## IFT88 interactome in TTC30A/TTC30B double knockout human HEK293T cells, compared with a RAF1 control bait

IFT88 is a core subunit of intraflagellar transport complex B that normally binds IFT52, IFT46 and the TTC30 paralogues. Together they form the link to the IFT-B2 subcomplex. Strep/FLAG-tagged IFT88 was expressed in a CRISPR/Cas9 clone of HEK293T cells lacking both TTC30A and TTC30B, and purified on Strep-Tactin. Tagged RAF1 served as the nonspecific control.

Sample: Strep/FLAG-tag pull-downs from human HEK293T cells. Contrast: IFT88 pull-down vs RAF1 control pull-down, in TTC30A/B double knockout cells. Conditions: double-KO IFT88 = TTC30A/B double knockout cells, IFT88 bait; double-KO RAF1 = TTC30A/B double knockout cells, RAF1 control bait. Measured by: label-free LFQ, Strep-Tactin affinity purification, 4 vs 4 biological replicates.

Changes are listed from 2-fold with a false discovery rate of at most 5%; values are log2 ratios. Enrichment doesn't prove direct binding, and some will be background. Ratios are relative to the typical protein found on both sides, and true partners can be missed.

Of 2230 proteins compared, 23 were enriched.

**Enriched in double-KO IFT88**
IFT88 Intraflagellar transport protein 88 homolog	+12.7, 4/4 agree, q=3e-10
IFT81 Intraflagellar transport protein 81 homolog	+7.9, 4/4 agree, q=2e-07
IFT46 Intraflagellar transport protein 46 homolog	+5.7, 4/4 agree, q=2e-08
IFT80 Intraflagellar transport protein 80 homolog	+5.3, 4/4 agree, q=1e-06
IFT57 Intraflagellar transport protein 57 homolog	+5.0, 4/4 agree, q=5e-08
IFT74 Intraflagellar transport protein 74 homolog	+4.5, 4/4 agree, q=5e-09
IFT172 Intraflagellar transport protein 172 homolog	+4.5, 4/4 agree, q=1e-06
IFT56 Intraflagellar transport protein 56	+3.6, 4/4 agree, q=1e-05
IFT25 Intraflagellar transport protein 25 homolog	+2.4, 4/4 agree, q=0.0001
IFT27 Intraflagellar transport protein 27 homolog	+2.2, 4/4 agree, q=4e-07
TMEM43 Transmembrane protein 43	+1.9, 4/4 agree, q=2e-06
LCA5 Lebercilin	+1.7, 4/4 agree, q=2e-05
TRAF3IP1 TRAF3-interacting protein 1	+1.7, 4/4 agree, q=0.01
GID8 Glucose-induced degradation protein 8 homolog	+1.6, 4/4 agree, q=0.008

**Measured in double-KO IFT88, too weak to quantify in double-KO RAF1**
IFT20 Intraflagellar transport protein 20 homolog	4/4 replicates
COMMD3 COMM domain-containing protein 3	4/4 replicates
ARMC6 Armadillo repeat-containing protein 6	4/4 replicates
ARHGEF2 Rho guanine nucleotide exchange factor 2	4/4 replicates
LEMD3 Inner nuclear membrane protein Man1	4/4 replicates
AGO2 Protein argonaute-2	4/4 replicates
ADK Adenosine kinase	4/4 replicates
GLI3 Transcriptional activator GLI3	4/4 replicates
THYN1 Thymocyte nuclear protein 1	4/4 replicates

The overexpressed bait still recovers IFT-B subunits such as IFT81, IFT46, IFT80, IFT57, IFT74 and IFT172. Comparison with pull-downs from cells that retain the TTC30 paralogues is needed to judge how much binding is lost. The Hedgehog pathway transcription factor GLI3 is found only with the bait. The double knockout is a single clone.